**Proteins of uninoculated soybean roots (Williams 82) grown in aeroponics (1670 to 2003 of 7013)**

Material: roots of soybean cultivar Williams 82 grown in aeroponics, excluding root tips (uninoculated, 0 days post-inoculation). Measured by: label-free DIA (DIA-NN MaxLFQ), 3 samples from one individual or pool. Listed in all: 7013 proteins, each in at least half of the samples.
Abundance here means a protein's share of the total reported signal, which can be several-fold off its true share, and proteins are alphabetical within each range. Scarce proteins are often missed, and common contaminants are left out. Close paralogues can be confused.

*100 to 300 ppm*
gene name	accession	description
LOC100306111	C6SY14	NADH-ubiquinone oxidoreductase 21kDa subunit N-terminal domain-containing protein
LOC100527325	I1N0F1	40S ribosomal protein S8
LOC100780421	I1LI99	Uncharacterized protein

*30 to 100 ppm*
id	accession	name
A0A0R0E752	A0A0R0E752	Argonaute 4
A0A0R0ECZ6	A0A0R0ECZ6	Methyltransferase type 11 domain-containing protein
A0A0R0EDW0	A0A0R0EDW0	phosphoglucomutase (alpha-D-glucose-1,6-bisphosphate-dependent)
A0A0R0EHQ5	A0A0R0EHQ5	Cell morphogenesis protein N-terminal domain-containing protein
A0A0R0EXE0	A0A0R0EXE0	Calcineurin B-like protein
A0A0R0EXW6	A0A0R0EXW6	AAA+ ATPase domain-containing protein
A0A0R0F3H3	A0A0R0F3H3	methenyltetrahydrofolate cyclohydrolase
A0A0R0FJ88	A0A0R0FJ88	5'-nucleotidase
A0A0R0FNH1	A0A0R0FNH1	CBS domain-containing protein
A0A0R0HTR5	A0A0R0HTR5	PDZ domain-containing protein
A0A0R0I419	A0A0R0I419	Aminopeptidase P N-terminal domain-containing protein
A0A0R0I5G1	A0A0R0I5G1	valine--tRNA ligase
A0A0R0ITT9	A0A0R0ITT9	6,7-dimethyl-8-ribityllumazine synthase
A0A0R0J475	A0A0R0J475	Dipeptidylpeptidase IV N-terminal domain-containing protein
A0A0R0J669	A0A0R0J669	CCR4-NOT transcription complex subunit 1
A0A0R0JKX7	A0A0R0JKX7	RNA helicase
A0A0R0KJF0	A0A0R0KJF0	Methylenetetrahydrofolate reductase
A0A0R0LCR8	A0A0R0LCR8	Uncharacterized protein
A0A0R4J309	A0A0R4J309	60S ribosomal protein L21
A0A0R4J3D2	A0A0R4J3D2	Sm domain-containing protein
A0A0R4J5W9	A0A0R4J5W9	60S ribosomal protein L36
ALDH2C1	A0A0R0K6H9	Aldehyde dehydrogenase domain-containing protein
ALDH2C9	I1L4H1	Aldehyde dehydrogenase domain-containing protein
aos2	A0MAV6	Allene oxide synthase
atp8	M1FIU8	H(+)-transporting two-sector ATPase
C6SVE9	C6SVE9	Uncharacterized protein
C6SWG4	C6SWG4	40S ribosomal protein S21
C6SYX1	C6SYX1	Histone H2A
C6SZL4	C6SZL4	Bifunctional inhibitor/plant lipid transfer protein/seed storage helical domain-containing protein
C6T0U9	C6T0U9	DUF538 domain-containing protein
CHI2-B/CHI1B1	A7ISP5	Chalcone--flavanone isomerase 2-B
CRK26	K7LRA3	Protein kinase domain-containing protein
cwinv	Q7XA49	Beta-fructofuranosidase
CYP17	I1JEW8	peptidylprolyl isomerase
CYP21	C6SVG5	Peptidyl-prolyl cis-trans isomerase
Ep	O22443	Peroxidase
GLYMA_01G075400	I1J6F0	Tr-type G domain-containing protein
GLYMA_02G134000	I1JEV8	Alpha/beta hydrolase fold-3 domain-containing protein
GLYMA_02G228100	I1JHE4	Asparagine synthetase [glutamine-hydrolyzing]
GLYMA_02G254500	I1JI59	Signal peptidase complex subunit 2
GLYMA_03G129300	I1JN67	Methyltransferase type 11 domain-containing protein
GLYMA_04G014800	A0A0R0KC23	Cysteine proteinase
GLYMA_04G023100	A0A0R0K2N8	FYVE-type domain-containing protein
GLYMA_04G256400	K7KMB3	MICOS complex subunit MIC10
GLYMA_05G027300	I1JZQ1	Uncharacterized protein
GLYMA_05G043200	A0A0R0JQU1	RRM domain-containing protein
GLYMA_05G214200	I1K6B7	V-type proton ATPase subunit E
GLYMA_06G080100	I1K974	Uncharacterized protein
GLYMA_06G093600	A0A0R0JPL6	Peptidase A1 domain-containing protein
GLYMA_06G310200	A0A0R0JNH1	signal peptidase I
GLYMA_07G073900	I1KIE5	Short-chain dehydrogenase/reductase
GLYMA_07G150400	A0A0R0J9V0	Uncharacterized protein
GLYMA_07G198600	C6T4P7	40S ribosomal protein S6
GLYMA_07G239200	A0A368UJF6	Enoyl-CoA hydratase
GLYMA_08G015300	A0A0R0IM08	Aquaporin PIP1-6
GLYMA_08G042400	I1KQ70	Aminoacyl-transfer RNA synthetases class-II family profile domain-containing protein
GLYMA_08G169100	I1KU12	Fe2OG dioxygenase domain-containing protein
GLYMA_08G222900	I1KVS3	ATP synthase subunit epsilon, mitochondrial
GLYMA_08G293400	I1KXM8	Serine/threonine-protein phosphatase
GLYMA_09G042000	I1L0W9	Acyl-CoA dehydrogenase IBR3
GLYMA_09G070300	I1L1Q8	aldehyde dehydrogenase (NAD(+))
GLYMA_09G269500	I1L6V3	NAD-dependent epimerase/dehydratase domain-containing protein
GLYMA_10G156900	I1LBE7	phosphoribosylamine--glycine ligase
GLYMA_10G161700	I1LBL0	NADP-dependent oxidoreductase domain-containing protein
GLYMA_10G193500	I1LCI3	Superoxide dismutase
GLYMA_10G205500	I1LCU6	phosphoenolpyruvate carboxylase
GLYMA_10G230000	K7LKZ6	Uncharacterized protein
GLYMA_10G298000	A0A0R0I7Q2	CBM20 domain-containing protein
GLYMA_11G002400	I1LFQ4	Small ribosomal subunit protein uS10
GLYMA_11G031200	A0A0R0HLC7	adenine phosphoribosyltransferase
GLYMA_11G141200	A0A368UHG2	UDP-glucuronate decarboxylase
GLYMA_11G175200	A0A0R0HSJ5	Peptidyl-prolyl cis-trans isomerase
GLYMA_11G190900	K7LQ94	Argonaute 5
GLYMA_12G101200	A0A0R0HGS5	Peroxidase
GLYMA_12G151400	A0A0R0HFK6	Thioredoxin domain-containing protein
GLYMA_13G027800	A0A0R0GSM7	ubiquitinyl hydrolase 1
GLYMA_13G072300	I1LWC8	Uncharacterized protein
GLYMA_13G096400	I1LVR2	(DL)-glycerol-3-phosphatase 2
GLYMA_13G116200	A0A0R0GYK4	Protein CREG1
GLYMA_13G253800	A0A0R0GU41	Peptide-methionine (R)-S-oxide reductase
GLYMA_13G258500	K7M1X9	peptidylprolyl isomerase
GLYMA_13G267900	A0A0R0GUI6	Uncharacterized protein
GLYMA_14G026400	I1M6V7	Citrate synthase
GLYMA_15G051500	A0A368UGZ4	Fibronectin type III-like domain-containing protein
GLYMA_15G105100	K7MAQ4	DUF3700 domain-containing protein
GLYMA_15G133700	I1MG74	alpha-glucosidase
GLYMA_15G167400	K7MBV6	Ribosomal protein L30 ferredoxin-like fold domain-containing protein
GLYMA_15G234300	K7MDE4	Peptidase A1 domain-containing protein
GLYMA_16G001700	A0A0R0FJ21	Uncharacterized protein
GLYMA_16G013900	I1MK73	alanine transaminase
GLYMA_16G129900	I1MN74	Peptidyl-prolyl cis-trans isomerase
GLYMA_16G130900	I1MN82	Serine protease EDA2
GLYMA_16G153900	I1MNV0	Superoxide dismutase
GLYMA_16G204100	K7MIQ9	Clp R domain-containing protein
GLYMA_16G218500	I1MQM4	Glutamate decarboxylase
GLYMA_17G002400	K7MJ68	2-C-methyl-D-erythritol 4-phosphate cytidylyltransferase
GLYMA_17G254900	K7MNZ5	Cysteine proteinase
GLYMA_18G026000	I1MZ13	Clathrin heavy chain
GLYMA_20G180300	A0A368UIG3	Dolichyl-diphosphooligosaccharide--protein glycosyltransferase subunit 1
GLYMA_20G191900	A0A368UGF3	Acyl-CoA-binding domain-containing protein 4
GLYMA_20G228100	A0A0R0EPQ6	40S ribosomal protein S24
Gmppc2	I1KDL4	phosphoenolpyruvate carboxylase
GST	C6ZQJ7	Glutathione S-transferase
HGO1	I1LSW3	homogentisate 1,2-dioxygenase
I1JB54	I1JB54	Ribosomal protein eL8/eL30/eS12/Gadd45 domain-containing protein
I1JJ67	I1JJ67	Small nuclear ribonucleoprotein-associated protein
I1JPG3	I1JPG3	Arginine/serine-rich splicing factor
I1JV38	I1JV38	Glucose-6-phosphate isomerase
I1JXU2	I1JXU2	Thioesterase domain-containing protein
I1KB92	I1KB92	Alpha-galactosidase
I1KNH4	I1KNH4	Pyrophosphate--fructose 6-phosphate 1-phosphotransferase subunit beta
I1L409	I1L409	3,4-dihydroxy-2-butanone kinase
I1L5K0	I1L5K0	Ancestral coatomer element 1 Sec16/Sec31 domain-containing protein
I1L691	I1L691	Biotin carboxyl carrier protein of acetyl-CoA carboxylase
I1LBV4	I1LBV4	Ubiquitin carboxyl-terminal hydrolase
I1LCN1	I1LCN1	K Homology domain-containing protein
I1LEK6	I1LEK6	Cyclase
I1LJF6	I1LJF6	ATP-dependent Clp protease proteolytic subunit
I1LSY9	I1LSY9	UspA domain-containing protein
I1LUI7	I1LUI7	Nuclear cap-binding protein subunit 2
I1M375	I1M375	Proton pump-interactor 1
I1M5P5	I1M5P5	ABC transporter domain-containing protein
I1MR00	I1MR00	Cytochrome b561 and DOMON domain-containing protein
I1MTH1	I1MTH1	Pantothenate kinase 2
I1MU36	I1MU36	Purple acid phosphatase
I1MX47	I1MX47	Chorismate mutase
I1NBX9	I1NBX9	ATP-dependent Clp protease proteolytic subunit
I1NFV5	I1NFV5	Uncharacterized protein
LOC100305494	C6SVB6	UspA domain-containing protein
LOC100305709	C6SWB0	DUF952 domain-containing protein
LOC100305886	C6SX14	Ferredoxin
LOC100306068	C6SXT8	Pre-mRNA cleavage factor Im 25 kDa subunit
LOC100306071	C6SXU5	Nudix hydrolase domain-containing protein
LOC100306522	C6SZQ8	Phytocyanin domain-containing protein
LOC100499753	C6SW69	Mitochondrial import receptor subunit TOM20
LOC100500474	C6T1V1	UBC core domain-containing protein
LOC100500530	C6T211	Mitochondrial import inner membrane translocase subunit
LOC100500660	C6T2E5	GRAM domain-containing protein
LOC100527615	I1LMI6	Uncharacterized protein
LOC100527737	C6T594	CXXC motif containing zinc binding protein
LOC100775877	I1MAY4	F-box domain-containing protein
LOC100775918	I1MWJ9	glucan endo-1,3-beta-D-glucosidase
LOC100776005	I1NET6	Uncharacterized protein
LOC100776184	I1NG28	EGF-like domain-containing protein
LOC100776785	C6TKN4	MBD domain-containing protein
LOC100777200	I1L954	Threonine dehydratase
LOC100777248	I1JW13	Prohibitin
LOC100778218	I1MJX0	Acetyltransferase component of pyruvate dehydrogenase complex
LOC100778230	I1JB05	C2 domain-containing protein
LOC100778622	A0A0R0F2C6	VHS domain-containing protein
LOC100778966	I1KZR0	dynamin GTPase
LOC100779210	K7KQP0	ACT domain-containing protein
LOC100779270	I1MD86	Glycosyltransferase
LOC100779587	A0A0R0K5J9	Reticulon-like protein
LOC100779628	I1MI23	AMP-dependent synthetase/ligase domain-containing protein
LOC100779640	I1KXK7	Purple acid phosphatase
LOC100780069	I1JM17	Serine carboxypeptidase-like 19
LOC100780166	I1KQ93	phosphoglucomutase (alpha-D-glucose-1,6-bisphosphate-dependent)
LOC100780187	I1MLB7	V-type proton ATPase subunit C
LOC100780285	I1K3V0	DUF538 domain-containing protein
LOC100780392	I1MZW3	E1 ubiquitin-activating enzyme
LOC100781496	I1JPL2	J domain-containing protein
LOC100781525	I1JT28	Tubulin beta chain
LOC100782558	I1LE57	Lipoxygenase
LOC100782747	A0A0R0F259	pyruvate decarboxylase
LOC100782805	C6TG15	Transcription factor Pur-alpha 1
LOC100783122	C6SV99	UBC core domain-containing protein
LOC100783191	I1LZW4	Tr-type G domain-containing protein
LOC100783489	K7MY99	Calcium-transporting ATPase
LOC100783572	A0A0R4J3Q2	EF-hand domain-containing protein
LOC100784059	I1K0C8	UBX domain-containing protein
LOC100784396	I1NFP9	PB1 domain-containing protein
LOC100784480	A0A0R0IVG1	Peptidase S9 prolyl oligopeptidase catalytic domain-containing protein
LOC100784610	C6TLC2	STI1/HOP DP domain-containing protein
LOC100784731	I1NA10	diaminopimelate epimerase
LOC100784817	A0A0R4J3K7	NAD-dependent epimerase/dehydratase domain-containing protein
LOC100785260	I1LJA7	Coatomer subunit delta
LOC100785602	K7KGI6	Aspartic proteinase
LOC100785709	I1MQN0	Transmembrane 9 superfamily member
LOC100785987	I1LTM8	Carboxypeptidase
LOC100786514	I1JZN0	ribulose-phosphate 3-epimerase
LOC100786749	A0A0R0IT34	Abscisic acid receptor PYR1
LOC100786814	I1LA40	S-formylglutathione hydrolase
LOC100786888	I1K5G1	T-complex protein 1 subunit delta
LOC100786978	I1JDR2	oxoglutarate dehydrogenase (succinyl-transferring)
LOC100787024	K7MZ77	Uncharacterized protein
LOC100787131	I1KYT6	RuvB-like helicase
LOC100787173	I1JC65	alanine transaminase
LOC100787543	A0A0R0FH00	Uncharacterized protein
LOC100787757	I1NH77	Gfo/Idh/MocA-like oxidoreductase N-terminal domain-containing protein
LOC100787888	I1N1J4	Major facilitator superfamily (MFS) profile domain-containing protein
LOC100788103	K7KM36	Uncharacterized protein
LOC100788153	I1M5U7	Protein kinase domain-containing protein
LOC100788164	I1M984	aspartate--tRNA ligase
LOC100788347	I1KL32	Semialdehyde dehydrogenase NAD-binding domain-containing protein
LOC100788996	C6TFI8	KOW domain-containing protein
LOC100789064	I1MI59	Alpha-amylase/subtilisin inhibitor
LOC100789561	I1LZ47	60S ribosomal protein L12
LOC100789754	D2DKF1	homoserine kinase
LOC100789838	C6TGK9	W2 domain-containing protein
LOC100789885	K7KQT1	Uncharacterized protein
LOC100790467	I1MGT7	EGF-like calcium-binding domain-containing protein
LOC100790619	I1LW02	Glycoside hydrolase family 5 domain-containing protein
LOC100791274	I1N5R5	Enoyl reductase (ER) domain-containing protein
LOC100791278	I1JU43	NAD(P)-binding domain-containing protein
LOC100791365	A0A0R4J3Q3	ABC transporter domain-containing protein
LOC100791599	I1MZJ8	DJ-1/PfpI domain-containing protein
LOC100791847	I1M0B2	Vesicle-fusing ATPase
LOC100792647	A0A0R0KRW9	Uncharacterized protein
LOC100793347	I1L9L3	t-SNARE coiled-coil homology domain-containing protein
LOC100793361	I1L7W1	ABC-type xenobiotic transporter
LOC100793575	I1NJ39	CTLH domain-containing protein
LOC100793819	I1KG47	D-3-phosphoglycerate dehydrogenase
LOC100794235	I1MYB0	Methanethiol oxidase
LOC100794546	I1MVW0	Uncharacterized protein
LOC100794878	I1KYV5	Dynamin-related protein 1E
LOC100794995	I1LYC1	SEC7 domain-containing protein
LOC100795507	C6TK30	60S ribosomal protein L36
LOC100796818	I1KYC4	Peptidase A1 domain-containing protein
LOC100797049	I1MZR2	Nardilysin-like
LOC100797559	I1JEV3	Enoyl reductase (ER) domain-containing protein
LOC100797826	I1NDV2	AMP-dependent synthetase/ligase domain-containing protein
LOC100797950	I1N587	Protein-lysine N-methyltransferase GLYMA_18G292800
LOC100798266	K7K9T8	AAA+ ATPase domain-containing protein
LOC100798273	I1MS73	AP-2 complex subunit alpha
LOC100798822	K7MU75	RCK N-terminal domain-containing protein
LOC100799053	K7KPN5	Pentacotripeptide-repeat region of PRORP domain-containing protein
LOC100799113	A0A0R0FMI4	Uncharacterized protein
LOC100799118	I1KTY1	Protein kinase domain-containing protein
LOC100799358	C6T7V6	Triosephosphate isomerase, chloroplastic
LOC100799400	C6TER3	beta-aspartyl-peptidase
LOC100799529	I1JKP1	Uncharacterized protein
LOC100799654	I1MXJ1	Subtilisin-like protease
LOC100799931	G0T437	Purple acid phosphatase
LOC100799992	I1KSB3	AMP-dependent synthetase/ligase domain-containing protein
LOC100800126	I1KB03	RRM domain-containing protein
LOC100800213	I1LAQ3	Pre-mRNA-processing factor 19
LOC100800309	I1M510	Xanthine dehydrogenase
LOC100800510	I1MIA8	EF-hand domain-containing protein
LOC100800696	I1MM85	Mitochondrial-processing peptidase subunit beta, mitochondrial
LOC100800990	I1NFB9	Diphosphomevalonate decarboxylase
LOC100801209	I1MAX9	phosphoribosylaminoimidazolesuccinocarboxamide synthase
LOC100801468	C6TMC4	FAS1 domain-containing protein
LOC100801527	I1ND31	Semialdehyde dehydrogenase NAD-binding domain-containing protein
LOC100801566	I1M2J9	PB1 domain-containing protein
LOC100801782	I1KXW8	Reticulon-like protein
LOC100802287	I1M8D6	glucan endo-1,3-beta-D-glucosidase
LOC100802630	A0A0R0KCK8	HECT-type E3 ubiquitin transferase
LOC100802763	K7KJM5	Tyrosinase copper-binding domain-containing protein
LOC100803126	K7N1D8	AMP-dependent synthetase/ligase domain-containing protein
LOC100803171	I1MEE6	Tyrosinase copper-binding domain-containing protein
LOC100803176	I1MGG7	Dihydrolipoyl dehydrogenase
LOC100803268	I1LHN4	Aminopeptidase P1
LOC100803388	I1L524	Vacuolar protein sorting-associated protein 25
LOC100803483	C6T9D7	UDP-glucose 4-epimerase
LOC100803633	A0A0R4J645	caffeate O-methyltransferase
LOC100804178	I1LU78	Peroxisome biogenesis protein 22
LOC100804187	I1NDJ4	Nodulin-related protein 1
LOC100804361	I1NFW9	Glycosyltransferase
LOC100804429	A0A0R0FZ92	Pyrophosphate--fructose 6-phosphate 1-phosphotransferase subunit beta
LOC100804602	I1KYG2	C2 domain-containing protein
LOC100804739	C6ZS03	Leucine rich repeat protein
LOC100804911	I1K832	WPP domain-containing protein
LOC100805538	I1JFE9	Serine/threonine-protein phosphatase
LOC100806083	K7MR42	Serine/threonine-protein phosphatase 5
LOC100806361	I1MFL0	Uncharacterized protein
LOC100807194	I1NEH3	acetyl-CoA C-acyltransferase
LOC100807557	I1LRH3	Sec23/Sec24 trunk domain-containing protein
LOC100808237	I1NCB1	K Homology domain-containing protein
LOC100809241	I1MR41	Aminomethyltransferase
LOC100809258	I1JGG9	t-SNARE coiled-coil homology domain-containing protein
LOC100809292	I1LIK8	isoleucine--tRNA ligase
LOC100809492	I1JM21	NADP-dependent oxidoreductase domain-containing protein
LOC100809546	I1LYA4	Eukaryotic translation initiation factor 3 subunit K
LOC100809629	I1JCR1	U2A'/phosphoprotein 32 family A C-terminal domain-containing protein
LOC100809646	I1N1N3	phosphopyruvate hydratase
LOC100809690	A0A0R0K7P8	Glycoside hydrolase family 31 N-terminal domain-containing protein
LOC100809788	I1MRR6	Enoyl-CoA hydratase
LOC100810053	I1LUA5	UspA domain-containing protein
LOC100810418	I1LVS5	Uncharacterized protein
LOC100810467	I1KQV6	PB1 domain-containing protein
LOC100810846	I1JD78	Glutathione reductase
LOC100811132	K7N0Y5	Glucosidase 2 subunit beta
LOC100811178	C6TKK5	GTP-binding protein SAR1A
LOC100811246	I1MS26	Uncharacterized protein
LOC100811525	I1KLD6	riboflavin kinase
LOC100811673	A0A0R0JYI2	Uncharacterized protein
LOC100811845	I1M393	Thioredoxin domain-containing protein
LOC100812202	I1K3R3	ACT domain-containing protein
LOC100812280	I1J836	ATP-dependent Clp protease proteolytic subunit
LOC100812332	A0A0R0I6U8	cysteine--tRNA ligase
LOC100812341	I1JQV8	S-adenosylmethionine synthase
LOC100812377	K7N525	phosphoribosylaminoimidazole carboxylase
LOC100812416	I1MBZ6	Uncharacterized protein
LOC100812632	I1KZ20	peptidylprolyl isomerase
LOC100813123	I1KC06	DEK-C domain-containing protein
LOC100813307	I1KFL5	Vacuolar protein sorting-associated protein 26A
LOC100813312	K7M5I4	Uncharacterized protein
LOC100813474	C6TG81	Clathrin light chain
LOC100814903	A0A0R0JXM6	NB-ARC domain-containing protein
LOC100815100	I1KPM9	Uncharacterized protein
LOC100815230	I1K5T3	3-hydroxyisobutyryl-CoA hydrolase
LOC100815384	I1NBD7	Carbohydrate-binding-like fold protein
LOC100815916	I1N8F6	ferroxidase
LOC100815928	I1JST6	RING-type E3 ubiquitin transferase
LOC100816176	I1KU63	RNA helicase
LOC100816306	I1M1P1	PdxS/SNZ N-terminal domain-containing protein
LOC100816486	I1K6T4	Signal recognition particle subunit SRP68
LOC100816644	K7N544	CMP/dCMP-type deaminase domain-containing protein
LOC100816776	I1LGM2	STI1 domain-containing protein
LOC100816810	I1K4B0	6-phosphogluconate dehydrogenase NADP-binding domain-containing protein
LOC100818781	C6TA41	C3H1-type domain-containing protein
LOC100818894	I1JCL2	AB hydrolase-1 domain-containing protein
LOC100819481	I1LTI8	4-hydroxy-3-methylbut-2-en-1-yl diphosphate synthase
LOC100819760	I1MUQ1	Ubiquitin-like modifier-activating enzyme 5
LOC100819821	A0A0R0HYB1	alanine--glyoxylate transaminase
LOC100820516	I1LIP5	EF-hand domain-containing protein
LOC102659805	K7KZ42	RuvB-like helicase
LOC102662192	A0A0R4J545	FAS1 domain-containing protein
LOC106794123	K7K4I8	Uncharacterized protein
LOC112997608	I1MZK2	Cysteine-rich receptor-like protein kinase 2
LOC547645	Q8LJW0	40S ribosomal protein S4
LOC547735	Q6TXD0	acetyl-CoA C-acyltransferase
LOC547993	I1NEU4	Aspartic proteinase
NANMT1	I1M2U5	Nicotinate N-methyltransferase 1
P50346	P50346	Large ribosomal subunit protein uL10
PAL3.1	A0A0R4J2S3	Phenylalanine ammonia-lyase
PM37	Q9SWB5	Seed maturation protein PM37
pur3	Q7XJ86	phosphoribosylglycinamide formyltransferase 1
SEOa	E2FKH2	Sieve element occlusion a
SG-4	I1J5P9	Glycosyltransferase